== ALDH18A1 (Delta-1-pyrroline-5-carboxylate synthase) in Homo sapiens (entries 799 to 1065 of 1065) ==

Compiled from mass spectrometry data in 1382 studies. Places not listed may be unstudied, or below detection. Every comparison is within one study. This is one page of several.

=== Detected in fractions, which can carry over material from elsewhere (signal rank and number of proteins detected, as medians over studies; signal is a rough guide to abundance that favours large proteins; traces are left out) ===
• fibroblasts, organelles (Homo sapiens with Murine respirovirus)	rank 260 of 6700 (1 study)
• U2OS cells, SDS-insoluble fraction	rank 110 of 1000 (1 study)
• fibroblasts, nucleus (Homo sapiens with Murine respirovirus)	rank 280 of 6600 (1 study)
• HEK293T cells, FUS droplets	rank 170 of 2400 (1 study)
• Jurkat cells, nucleus	rank 160 of 1900 (1 study)
• HEK293T cells, mitoribosomes	rank 89 of 580 (1 study)
• HD-MB03 cells, nucleus	rank 180 of 2200 (1 study)
• HEK293F cells, microsomes	rank 230 of 3500 (1 study)
• HCT116 cells, nucleus	rank 220 of 3100 (4 studies, 140 to 330)
• N/TERT keratinocytes, culture medium	rank 110 of 740 (1 study)
• H1299 cells, nuclear inclusions	rank 230 of 3300 (1 study)
• kidney organoids, cellular fraction	rank 270 of 4100 (1 study)
• Huh7 cells, cytoplasm	rank 330 of 5700 (1 study)
• umbilical vein endothelial cells, mitochondria (Homo sapiens with Acinetobacter baumannii)	rank 220 of 2600 (1 study)
• umbilical vein endothelial cells, mitochondria	rank 240 of 2900 (1 study)
• BEAS-2B cells, nucleus	rank 270 of 3600 (1 study)
• IMR-90 cells, insoluble fraction	rank 400 of 7300 (1 study)
• K562 cells, mitochondria soluble fraction	rank 220 of 2200 (1 study)
• RPE1 cells, chromatin	rank 320 of 4600 (1 study)
• fibroblasts, mitochondria-enriched membranes	rank 280 of 3100 (1 study)
• engineered vascular tissue, ECM-enriched extract (guanidine)	rank 470 of 7800 (1 study)
• induced pluripotent stem cells, mitochondria-enriched membranes	rank 320 of 3300 (1 study)
• C-33 A cells, cytoplasm	rank 260 of 2300 (1 study)
• liver, mitochondria	rank 120 of 480 (1 study)
• HEK293 cells, polysome fractions 11-20	rank 270 of 2300 (1 study)
• BLaER1 cells, chromatin	rank 420 of 4800 (1 study)
• BEL-1 cells, cell surface	rank 300 of 2300 (1 study)
• EBV B lymphoblastoid cells, cell surface	rank 330 of 2700 (1 study)
• ARH-77 cells, cell surface	rank 320 of 2500 (1 study)
• HEK293T cells, lysosomes	rank 340 of 2700 (1 study)
• HEK293F cells, nucleus	rank 460 of 5100 (1 study)
• foreskin fibroblasts, nucleus	rank 440 of 4500 (1 study)
• HEK293 cells, Sarkosyl-soluble fraction	rank 400 of 3300 (1 study)
• brain, sarkosyl-insoluble fraction	rank 350 of 2500 (1 study)
• HCT116 cells, cytoplasm	rank 390 of 3000 (2 studies, 370 to 400)
• breast fibroblasts, extracellular vesicles	rank 250 of 1100 (1 study)
• Caco-2 cells, culture medium	rank 330 of 2000 (1 study)
• engineered vascular tissue, soluble extract	rank 660 of 8100 (1 study)
• L363 cells, cell surface	rank 410 of 3000 (1 study)
• HAP1 cells, nucleus	rank 370 of 2400 (1 study)
• IMR-90 cells, soluble fraction	rank 640 of 7100 (1 study)
• kidney organoids, extracellular matrix	rank 450 of 3500 (1 study)
• RPMI 8226 cells, cell surface	rank 390 of 2600 (2 studies, 250 to 530)
• HCT116 cells, mitochondria	rank 330 of 1900 (2 studies, 79 to 580)
• KE-37 cells, centrosomes	rank 430 of 3000 (1 study)
• REH cells, nucleus	rank 290 of 1400 (1 study)
• HEK293 cells, exported nanoparticle-condensate complexes	rank 410 of 2500 (1 study)
• MDA-MB-231 cells, mitochondria	rank 370 of 2100 (1 study)
• T47D cells, mitochondria	rank 370 of 2100 (1 study)
• RS4;11 cells, cell surface	rank 420 of 2600 (1 study)
• trophectoderm stem cells, nanovesicles	rank 370 of 2100 (1 study)
• BV-173 cells, cell surface	rank 420 of 2500 (1 study)
• SH-SY5Y cells, cell surface	rank 400 of 2300 (1 study)
• virions (Zaire ebolavirus with Homo sapiens)	rank 480 of 3300 (1 study)
• cerebral cortex, sarkosyl-insoluble fraction	rank 380 of 1800 (1 study)
• MDA-MB-231 cells, nucleus	rank 600 of 4600 (1 study)
• MCF-12F cells, mitochondria	rank 410 of 2100 (1 study)
• AMO-1 cells, cell surface	rank 460 of 2600 (3 studies, 450 to 750)
• dermal fibroblasts, extracellular matrix	rank 360 of 1400 (1 study)
• HUVEC, extracellular matrix deposit	rank 400 of 1700 (1 study)
• 16HBE14o- cells, microvesicles	rank 600 of 3800 (1 study)
• MIA PaCa-2 cells, soluble fraction	rank 440 of 2000 (1 study)
• adipocytes, mitochondria	rank 440 of 2000 (1 study)
• MDA-MB-231 cells, membranes	rank 650 of 4300 (1 study)
• metastatic melanoma tissue, extracellular vesicles	rank 770 of 6000 (1 study)
• N/TERT keratinocytes, cell surface	rank 530 of 2800 (1 study)
• plasma cells, cell surface	rank 600 of 3500 (1 study)
• PC-3 cells, extracellular vesicles	rank 610 of 3600 (1 study)
• NCCIT cells, membranes	rank 590 of 3400 (1 study)
• MM.1S cells, cell surface	rank 580 of 2900 (1 study)
• HEK293T cells, extracellular vesicles	rank 490 of 2100 (2 studies, 490 to 500)
• MDS-L cells, nucleus	rank 540 of 2400 (1 study)
• MIA PaCa-2 cells, membranes	rank 530 of 2300 (1 study)
• HCT116 cells, membranes	rank 620 of 3100 (2 studies, 460 to 780)
• Huh7 cells, nucleus	rank 740 of 4200 (1 study)
• KOPN-8 cells, cell surface	rank 530 of 2100 (1 study)
• angular gyrus, sarkosyl-insoluble fraction	rank 1000 of 7500 (1 study)
• KBM-7 cells, chromatin	rank 670 of 3200 (1 study)
• SiHa cells, cytoplasm	rank 560 of 2200 (1 study)
• DOK cells, migrasomes	rank 580 of 2300 (1 study)
• lung adenocarcinoma cell lines, membranes	rank 580 of 2200 (1 study)
• K562 cells, NP-40-soluble fraction	rank 940 of 5400 (1 study)
• T128 cells, cell surface	rank 690 of 2800 (1 study)
• pancreatic cancer cell lines, cell surface	rank 800 of 3600 (1 study)
• liver, low-speed pellet	rank 850 of 3600 (1 study)
• HEK293T cells, microsomes	rank 1100 of 6400 (1 study)
• SUP-B15 cells, cell surface	rank 700 of 2300 (1 study)
• pancreatic cancer cell lines, nucleus	rank 790 of 2800 (1 study)
• foreskin fibroblasts, cytoplasm	rank 1100 of 5900 (1 study)
• K562 cells, lysosomes	rank 940 of 3700 (1 study)
• U2OS cells, nucleus	rank 860 of 3100 (1 study)
• fibroblasts, cytosol	rank 1200 of 6100 (1 study)
• SU-DHL-5 cells, chromatin	rank 930 of 3400 (1 study)
• fibroblasts, cytosol (Homo sapiens with Murine respirovirus)	rank 1300 of 5900 (1 study)
• rhabdomyosarcoma cells, membranes	rank 1100 of 4500 (1 study)
• vascular smooth muscle cells, extracellular vesicles	rank 1100 of 3900 (1 study)
• K562 cells, lysosomal insoluble fraction	rank 1100 of 3600 (1 study)
• naive pluripotent stem cells, chromatin	rank 1400 of 5600 (1 study)
• iPSC-derived cardiac fibroblast matrix, decellularized extracellular matrix	rank 1400 of 5700 (1 study)
• HBEC34-KT cells, culture medium	rank 1400 of 5000 (1 study)

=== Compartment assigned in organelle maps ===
• mitochondrion	U2OS cells, NCI-H1975 cells, MRC-5 cells, fibroblasts, HFFF2 cells, liver, HEK293 cells, SGBS adipocytes, iPSC-CMs, A549 cells

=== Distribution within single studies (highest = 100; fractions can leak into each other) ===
• endometrium cancer cell lines 100, biliary tract cancer cell lines 87, kidney cancer cell lines 81, liver cancer cell lines 79, down to haematopoietic and lymphoid cancer cell lines 37
• BT-549 cells 100, HCC1187 cells 83, LCC2 cells 81, MCF7 cells 74, down to HCC1937 cells 55
• induced pluripotent stem cells 100, neural progenitor cells 75, cortical neurons 37
• hepatic stellate cells 100, liver sinusoidal endothelial cells 43, hepatocytes 37, Kupffer cells 19
• RKO cells 100, HT-29 cells 82, induced pluripotent stem cells 50
• EBV B lymphoblastoid cells cell surface 100, BEL-1 cells cell surface 92, BV-173 cells cell surface 86, RS4;11 cells cell surface 80, down to SEM cells cell surface 28
• HL-60 cells 100, Kasumi-1 cells 78, KG-1 cells 61, U-937 cells 55, down to MM1 cells 10
• A375 cells 100, RPMI-7951 cells 90, G-361 cells 87, SH-4 cells 68, down to SK-MEL-1 cells 34
• KYSE-270 cells 100, COR-L24 cells 88, SU.86.86 cells 69, TT cells 37
• Hs 766T cells 100, AsPC-1 cells 82, PL45 cells 54, MIA PaCa-2 cells 41
• Caco-2 cells membranes 100, PNT2 cells membranes 13, SK-BR-3 cells membranes 7
• MKN cells 100, NUGC cells 66, HFE cells 29
• fractions of trophectoderm stem cells: nanovesicles 100, whole 80, extracellular vesicles 2
• HEK293T cells 100, Jurkat cells 55, SK-N-AS cells 48, CAL-33 cells 41
• HepG2 cells 100, Huh7 cells 76, SNU-182 cells 74, SNU-387 cells 70, down to HLF cells 24
• NCI-H1975 cells 100, MCF7 cells 94, A431 cells 79, SK-MEL-2 cells 74, down to LPS141 cells 45
• HPAC cells 100, PANC-1 cells 91, Panc 10.05 cells 81, MIA PaCa-2 cells 79, down to SW1990 cells 35
• HepG2 cells 100, RKO cells 80, MCF7 cells 30, GAMG cells 23, down to A549 cells 15
• HepG2 cells 100, Huh7 cells 76, SNU-182 cells 74, SNU-387 cells 69, down to HLF cells 23
• GIN28 cells 100, astrocytes 98, GIN31 cells 93, GIN8 cells 47
• GIN28 cells membranes 100, astrocytes membranes 100, GIN31 cells membranes 65, GIN8 cells membranes 42
• OVSAHO cells 100, SK-OV-3 cells 87, IGROV1 cells 85, KURAMOCHI cells 75, down to CaOV3 cells 30
• fractions of HEK293T cells: whole 100, REEP5-positive ER membrane vesicles 75, microsomes 49
• fractions of HEK293T cells: whole 100, SEC61b-positive ER membrane vesicles 38, microsomes 28
• fractions of MDA-MB-231 cells: motile vesicles 100, large extracellular vesicles 49, blebbisomes 46, small extracellular vesicles 3

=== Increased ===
• human 1BR3-hTERT immortalized fibroblasts; 6 Gy irradiation (48 h) vs untreated, in PBRM1 knockout cells: 1.4x (n=2)
• human 22Rv1 prostate cancer cells vs human RWPE-1 benign prostate epithelial cells; 22Rv1 prostate cancer cells vs benign RWPE-1 cells, both in MEM: 1.6x (n=3)
• human oocytes and preimplantation embryos from clinically discarded material; 2-cell embryo vs germinal vesicle oocyte: 18x (n=2)
• human A1847 ovarian cancer cells; dBET6-resistant vs parental: 1.5x (n=4)
• human A1847 ovarian cancer cells; thalidomide-degrader-resistant vs parental: 1.5x (n=4)
• human ASC/TERT1 adipose-derived mesenchymal stem cells carrying an empty vector; osteogenic induction for 14 days vs growth medium (day 0), mock control cells: 1.7x (n=3)
• primary B cells isolated from human peripheral blood and cultured; EBV infection (2 days) vs uninfected: 1.8x (n=3)
• primary B cells isolated from human peripheral blood and cultured; EBV infection (4 days) vs uninfected: 2.7x (n=3)
• primary B cells isolated from human peripheral blood and cultured; EBV infection (7 days) vs uninfected: 2.7x (n=3)
• primary B cells isolated from human peripheral blood and cultured; EBV infection (14 days) vs uninfected: 2.8x (n=3)
• primary B cells isolated from human peripheral blood and cultured; EBV infection (28 days) vs uninfected: 2.8x (n=3)
• surgically resected breast tissue from patients with triple-negative breast cancer; triple-negative breast tumor vs matched adjacent non-tumor tissue: 3x (n=9)
• primary chronic lymphocytic leukemia B cells from peripheral blood of patients, cultured ex vivo; 48 h after BCR stimulation vs before stimulation: 2x (n=6)
• primary chronic lymphocytic leukemia B cells from peripheral blood of patients, cultured ex vivo; 96 h after BCR stimulation vs before stimulation: 3.1x (n=6)
• formalin-fixed paraffin-embedded tissue from colorectal cancer patients; primary colorectal cancer tumour vs normal colon tissue: 1.6x (n=16)
• extracellular matrix purified from cultured human dermal fibroblasts with inducible shRNA, treated with sorbitol; doxycycline-induced anti-PRSS35 shRNA vs anti-PRSS35 shRNA without doxycycline (DMSO): 1.6x (n=3)
• esophageal biopsies from people; active eosinophilic esophagitis vs controls without active disease: 2.1x (n=15)
• laser-microdissected epithelial cells from human fallopian tube lesions and high-grade serous carcinoma; STIL vs FOXJ1-negative epithelium: 1.9x (n=8)
• laser-microdissected epithelial cells from human fallopian tube lesions and high-grade serous carcinoma; invasive carcinoma vs FOXJ1-negative epithelium: 1.9x (n=6)
• human HEK293T cells; MG132 vs DMSO in cysteine-free medium: 1.7x (n=4)
• human induced pluripotent stem cells undergoing hepatogenic differentiation; day 20 of HC3X differentiation vs day 0 undifferentiated: 2.9x (n=4)
• induced hepatocytes differentiated from human iPSCs in culture vs human induced pluripotent stem cells; induced hepatocytes vs iPSCs, both control: 1.8x (n=5)
• infrarenal abdominal aorta tissue from human adults; aneurysm tissue without thrombus vs control aorta: 2.2x (n=5)
• human NGN3-inducible iPSC-derived neurons (NGN3m line) differentiated in culture; day 5 vs day 3 of doxycycline-induced NGN3 differentiation: 1.5x (n=3)
• human Ff-I01 iPSCs differentiated into hepatocyte-like cells in 2D culture; day 13 of differentiation vs day 0 iPSCs: 1.8x (n=3)
• human Ff-I01 iPSCs differentiated into hepatocyte-like cells in 2D culture; day 17 of differentiation vs day 0 iPSCs: 3.5x (n=2)
• human Ff-I01 iPSCs differentiated into hepatocyte-like cells in 2D culture; day 21 of differentiation vs day 0 iPSCs: 2.3x (n=3)
• human jejunal enteroids derived from adult stem cells; basal-out suspension culture vs Matrigel culture, both in differentiation medium for 6 days: 1.9x (n=4)
• human jejunal enteroids derived from adult stem cells; apical-out suspension culture vs Matrigel culture, both in differentiation medium for 6 days: 2.3x (n=4)
• liver tissue from patients with hepatocellular carcinoma; hepatocellular carcinoma tumor vs adjacent non-tumor tissue: 2.3x (n=124)
• immune cell-depleted cell pellets (tumor, hepatocyte and stromal cells) from liver tissue of patients with hepatocellular carcinoma; hepatocellular carcinoma tumor vs adjacent non-tumorous liver: 1.6x (n=29)
• human LNCaP prostate cancer cells vs human RWPE-1 benign prostate epithelial cells; LNCaP prostate cancer cells vs benign RWPE-1 cells, both in MEM: 1.5x (n=3)
• lung tissue of non-small cell lung cancer patients; lung tumor vs normal tumor-adjacent tissue: 2.2x (n=25)
• airway cells laser-microdissected from human lung tissue sections; fibrotic uninvolved airways vs non-fibrotic control airways: 2.3x (n=6)
• airway cells laser-microdissected from human lung tissue sections; fibrotic honeycomb airways vs non-fibrotic control airways: 3x (n=6)
• human MCF-7 breast cancer cells FACS-sorted from 3D spheroids; co-culture with neural progenitor cells vs spheroids alone: 1.8x (n=4)
• human MCF7 breast cancer cells; tamoxifen-resistant (TAMR) vs parental, both serum-starved and unstimulated: 1.6x (n=3)
• human MCF7 breast cancer cells; tamoxifen-resistant (TAMR) cells with 4-hydroxytamoxifen vs parental cells in normal medium: 1.6x (n=3)
• monocyte-derived myeloid cells from healthy human blood donors; CAF-induced MDSC vs immature dendritic cells: 3.5x (n=3)
• human PaTu-8988T pancreatic cancer cells; 5 uM brequinar (24 h) vs DMSO: 1.3x (n=3)
• human RPE1 cells arrested in G1 with palbociclib; palbociclib alone (enlarged) vs palbociclib plus Torin1 for 6 days: 1.3x (n=3)
• in vitro differentiated human SGBS adipocytes; 10 µM TBBPA vs DMSO (8 days): 1.5x (n=4)
• human SH-SY5Y neuroblastoma cells; retinoic acid in 10% FBS for 6 days vs undifferentiated: 1.6x (n=3)
• full-thickness skin biopsies from leg wounds of healthy older adults; 2 days after wounding vs 1 day after wounding: 1.4x (n=14)
• full-thickness skin biopsies from leg wounds of healthy older adults; 7 days after wounding vs 1 day after wounding: 1.4x (n=14)
• PMA-differentiated human THP-1 macrophages; MVA infection with cytosine arabinoside (12 h) vs mock-infected (12 h): 1.4x (n=2)

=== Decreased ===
• chromatin fraction of human BLaER1 cells; 24 h after induction vs uninduced, both DMSO vehicle: 2.3x (n=3)
• engineered cardiac microtissues from human embryonic stem cell-derived cardiomyocytes and fibroblasts; hESC-macrophage engraftment vs no macrophages, day 3: 2.2x (n=7)
• engineered cardiac microtissues from human embryonic stem cell-derived cardiomyocytes and fibroblasts; hESC-macrophage engraftment vs no macrophages, day 14: 2.9x (n=9)
• human cerebral organoids derived from stem cells; day 25 vs day 0 of differentiation: 1.4x (n=4)
• human cerebral organoids derived from stem cells; day 43 vs day 0 of differentiation: 1.5x (n=4)
• human cerebral organoids derived from stem cells; day 70 vs day 0 of differentiation: 1.9x (n=4)
• human cerebral organoids derived from stem cells; day 120 vs day 0 of differentiation: 2.1x (n=4)
• cortical neurons differentiated from human induced pluripotent stem cells vs neural progenitor cells differentiated from human induced pluripotent stem cells; neurons vs neural progenitor cells: 1.9x (n=6)
• 10-week cortical organoids differentiated from human induced pluripotent stem cells vs human induced pluripotent stem cells (UCLiOO017-A-1 line); cortical organoids (IDMA medium) vs undifferentiated iPSCs: 2.4x (n=3)
• 10-week cortical organoids differentiated from human induced pluripotent stem cells vs human induced pluripotent stem cells (UCLiOO017-A-1 line); cortical organoids (BrainPhys medium) vs undifferentiated iPSCs: 1.9x (n=3)
• human neural stem cells differentiated in culture for 14 days vs human neural stem cells in culture; 14 days of differentiation (PBS) vs undifferentiated: 2.1x (n=3)
• embryoid bodies differentiated from human HS980 embryonic stem cells vs human HS980 embryonic stem cells; embryoid body differentiation vs undifferentiated stem cells: 1.4x (n=3)
• microdissected parenchymal regions of pancreas from pancreatic ductal adenocarcinoma patients; neoplastic parenchyma vs histologically healthy acinar parenchyma: 1.7x (n=9)
• frontal cortex tissue homogenates from human donors; cerebral amyloid angiopathy vs non-demented controls (Braak 0-3): 1.5x (n=5)
• crude chromatin fraction of human HEK293 cells; heat shock vs control: 1.5x (n=3)
• human HEK293 cells; COX6B1 knockout vs wild type: 1.5x (n=3)
• human HEK293 cells; ATP5F1B knockout vs wild type: 1.6x (n=3)
• hepatic progenitor cells (day 9 of differentiation) derived from human embryonic stem cells; HNF4A DNA-binding domain deletion vs wild type, at day 9: 1.9x (n=4)
• immature hepatocytes (day 16 of differentiation) derived from human embryonic stem cells; HNF4A DNA-binding domain deletion vs wild type, at day 16: 2.7x (n=4)
• human HT-29 colorectal adenocarcinoma cells; 25 µM mitragynine (24 h) vs DMSO vehicle: 1.8x (n=5)
• human HT-29 colorectal adenocarcinoma cells; 50 µM mitragynine (24 h) vs DMSO vehicle: 1.7x (n=5)
• human imBMEP-A immortalized bone marrow erythroid progenitor cells; day 7 vs day 0 of differentiation: 2.9x (n=8)
• human hiPSC-derived Ngn2-induced neurons vs human hiPSCs; Ngn2-induced neurons (18 days) vs hiPSCs: 2.3x (n=2)
• H9 human embryonic stem cells differentiating into induced neurons by NGN2 induction; day 6 vs day 0 of neuronal differentiation: 1.3x (n=2)
• H9 human embryonic stem cells differentiating into induced neurons by NGN2 induction; day 10 vs day 0 of neuronal differentiation: 1.4x (n=2)
• H9 human embryonic stem cells differentiating into induced neurons by NGN2 induction; day 12 vs day 0 of neuronal differentiation: 1.7x (n=2)
• human iPSC-derived NGN2-induced glial-free excitatory neurons (igNeurons) differentiated from iPSCs; 9 days of differentiation vs undifferentiated iPSCs: 2.5x (n=3)
• human iPSC-derived NGN2-induced glial-free excitatory neurons (igNeurons) differentiated from iPSCs; day 40 neurons vs undifferentiated iPSCs: 4.1x (n=3)
• human iPSC-derived cells carrying doxycycline-inducible NGN2, cultured feeder-free; day 7 of neuronal induction vs undifferentiated iPSCs: 1.9x (n=3)
• human iPSC-derived cells carrying doxycycline-inducible NGN2, cultured feeder-free; day 14 of neuronal induction vs undifferentiated iPSCs: 1.7x (n=3)
• human iPSC-derived cardiomyocytes; day 60 vs day 5 of maturation, wild type: 2.8x (n=3)
• human KOLF2.1J iPSCs differentiated into neurons in culture; day 10 of neuronal differentiation vs undifferentiated iPSCs: 1.6x (n=5)
• human KOLF2.1J iPSCs differentiated into neurons in culture; day 14 of neuronal differentiation vs undifferentiated iPSCs: 2x (n=5)
• human KOLF2.1J iPSCs differentiated into neurons in culture; day 21 of neuronal differentiation vs undifferentiated iPSCs: 2.1x (n=5)
• human KOLF2.1J iPSCs differentiated into neurons in culture; day 28 of neuronal differentiation vs undifferentiated iPSCs: 2.7x (n=5)
• lysosomes isolated by Lyso-IP from human K562 CRISPRi cells (total lysosomal extract); MYLIP knockdown vs non-targeting control: 1.3x (n=3)
• human LUHMES cells differentiated towards neurons in culture; day 15 of differentiation vs day 0, wild type: 3.3x (n=3)
• membrane proteins from human lung adenocarcinoma cell lines; CL1-5 cell line vs CL1-0 cell line: 1.6x (n=3)
• early-stage non-small cell lung cancer tumours; large cell neuroendocrine carcinoma vs adenocarcinoma: 1.3x (n=10)
• primary non-small cell lung tumours from patients; squamous cell carcinoma vs adenocarcinoma: 1.7x (n=24)
• human MCF-7 breast cancer cells; human plasma-like medium vs conventional DMEM, both in 2D culture: 1.8x (n=4)
• human MDA-MB-231 triple-negative breast cancer cells; TR-57 (150 nM, 48 h) vs DMSO vehicle: 2.8x (n=11)
• human MDA-MB-231 breast cancer cells vs human MCF-10A breast epithelial cells; MDA-MB-231 triple-negative breast cancer cells vs non-tumorigenic MCF-10A cells: 1.6x (n=9)
• WHO grade I meningioma tumour tissue from patients; formalin-fixed paraffin-embedded vs fresh frozen preservation: 2.4x (n=8)
• human MOLM-13 acute myeloid leukemia cells; CP-456773 (125 µg/mL, 24 h) vs untreated: 1.5x (n=3)
• iPSC-derived neural stem cells from human donors; 3D neurosphere culture vs 2D monolayer culture: 1.3x (n=5)
• formalin-fixed paraffin-embedded pancreas tissue from people; acinar cell carcinoma vs normal: 1.8x (n=9)
• formalin-fixed paraffin-embedded pancreas tissue from people; pancreatoblastoma vs normal: 3.3x (n=9)
• formalin-fixed paraffin-embedded pancreas tissue from people; pancreatic ductal adenocarcinoma vs normal: 2.8x (n=9)
• human PaTu-8902 pancreatic cancer cells; 5 uM brequinar (7 days) vs DMSO: 1.3x (n=3)
• human RD embryonal rhabdomyosarcoma cells; STAU1 knockdown vs control: 1.9x (n=3)
• human ReNcell neural stem cells differentiated into neurons; day 3 vs day 0 of neuronal induction, 2D culture: 1.7x (n=2)
• human ReNcell neural stem cells differentiated into neurons; day 8 vs day 0 of neuronal induction, 2D culture: 1.9x (n=2)
• human ReNcell neural stem cells differentiated into neurons; day 18 vs day 0 of neuronal induction, 2D culture: 1.6x (n=2)
• human ReNcell neural stem cells differentiated into neurons; day 3 vs day 0 of neuronal induction, 3D culture: 1.4x (n=2)
• human SH-SY5Y neuroblastoma cells; differentiated vs undifferentiated, wild type: 1.7x (n=3)
• human SH-SY5Y neuroblastoma cells infected with Trypanosoma cruzi; ST8Sia2 siRNA silencing vs transfection reagent alone, both infected with T. cruzi: 1.6x (n=3)
• PMA-differentiated human THP-1 macrophages vs human THP-1 cells; PMA-differentiated M0 macrophages vs undifferentiated THP-1 monocytes: 2.3x (n=3)
• chromatin fraction of human U2OS cells; H2O2 (5 min) vs untreated: 2.1x (n=4)
• chromatin fraction of human U2OS cells; H2O2 (20 min) vs untreated: 3.3x (n=4)
• chromatin fraction of human U2OS cells; H2O2 (60 min) vs untreated: 2.9x (n=4)
• tissue-engineered human veins; reconditioning with whole blood vs decellularized: 1.5x (n=15)

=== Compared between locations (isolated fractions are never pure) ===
• archival FFPE triple-negative breast cancer tissue, laser-microdissected cellular neighborhoods; immune-enriched vs tumor-enriched cellular neighborhood: 1.8x lower (n=4)
• Homo sapiens CD4+ T cells; membrane/organelle fraction vs cytosol, resting cells: 3.8x higher (n=3)
• Homo sapiens cultured cells; nucleus vs cytoplasm in mock-infected cells: 12x higher (n=4)
• conditioned medium of human DiFi colorectal cancer cells; supermeres vs extracellular vesicle pellet, 2D culture: quantified only in EV pellet 2D (n=3)
• Homo sapiens; embryonic stem cells vs foreskin fibroblasts: 1.6x lower (n=3)
• laser-capture microdissected formalin-fixed lung tissue from humans; epithelium overlying fibroblastic foci vs IPF alveoli: 4.2x higher (n=11)
• Homo sapiens; fibroblastic focus vs adjacent alveoli: 2.3x higher (n=6)
• Homo sapiens; foreskin fibroblasts vs HS980 embryonic stem cells: 1.3x lower (n=3)
• Homo sapiens foreskin fibroblasts; nuclear vs cytoplasmic fraction, mock-infected: 4.2x higher (n=3)
• Homo sapiens HEK293F cells; nuclear fraction vs cytoplasmic fraction: 11x higher (n=4)
• human HEK293T cells expressing cleavable epitope-tagged REEP5; microsomes vs cell lysate: 2.2x lower (n=3)
• human HEK293T cells expressing cleavable epitope-tagged SEC61b; microsomes vs cell lysate: 3.4x lower (n=3)
• Homo sapiens; hepatic stellate cells vs hepatocytes: 2.7x higher (n=3)
• Homo sapiens; HepG2 cells vs PH5CH hepatocytes: 2.9x higher (n=3)
• Homo sapiens; HT-29 cells vs iPSCs: 1.6x higher (n=3)
• Homo sapiens iPSC-derived cortical neurons; neurites vs somata, wild-type ZNF804A: 1.6x lower (n=5)
• extracellular vesicles from conditioned medium of human Jurkat cells; 30,000 g pellet vs 10,000 g pellet: 8.6x lower (n=3)
• extracellular vesicles from conditioned medium of human Jurkat cells; 100,000 g pellet vs 10,000 g pellet: 13x lower (n=3)
• Homo sapiens; KURAMOCHI vs NIHOVCAR3 cells: 1.7x higher (n=6)
• Homo sapiens; KURAMOCHI vs CAOV3 cells: 2.4x higher (n=6)
• Homo sapiens; low-density vs normal-density neutrophils, both from G-CSF-treated donors: 11x higher (n=6)
• extracellular vesicles from human MDA-MB-231 breast cancer cells; MoVes vs small EVs: 38x higher (n=3)
• Homo sapiens; hSYN1::dTomato+ neurons vs SOX2::EGFP+ progenitors at day 40: 1.4x lower (n=3)
• Homo sapiens; stroma vs tumor epithelium: 2.3x lower (n=15)
• Homo sapiens; RKO cells vs iPSCs: 2x higher (n=3)
• human SW480 colorectal cancer cells; small extracellular vesicles vs cell lysate: quantified only in SW480 lysate (n=3)
• human SW480 colorectal cancer cells; small membrane-bound remnants vs cell lysate: quantified only in SW480 lysate (n=3)
• human SW620 colorectal cancer cells; small membrane-bound remnants vs cell lysate: 96x lower (n=3)
• Homo sapiens trophectoderm stem cells; extracellular vesicles vs whole cell lysate: 39x lower (n=6)

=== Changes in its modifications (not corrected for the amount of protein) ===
• K643 acetylation (P54886): human HAP1 cells; MS-275 (3 µM, 24 h) vs untreated: 1.5x higher (n=3)
• S429 phosphorylation (P54886): human retinal pigment epithelial cells; okadaic acid vs untreated: 1.4x lower (n=3)
• S429 phosphorylation (P54886): human RPE-1 retinal pigment epithelial cells; DYRK1A(WT)-SFB overexpression vs parental: 1.6x higher (n=4)
• S429 phosphorylation (P54886): human RPE-1 retinal pigment epithelial cells; kinase-dead DYRK1A(K188R)-SFB vs wild-type DYRK1A-SFB overexpression: 1.4x lower (n=4)